**Mytilus galloprovincialis MGAL_10B092435, Y-box-binding protein 1**

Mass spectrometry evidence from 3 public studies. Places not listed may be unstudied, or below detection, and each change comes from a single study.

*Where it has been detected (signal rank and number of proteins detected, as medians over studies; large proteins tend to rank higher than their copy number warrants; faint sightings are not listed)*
  gill  rank 940 of 3600 (1 study)
  oocytes  rank 880 of 2700 (1 study)
  hemocytes  rank 560 of 1100 (1 study)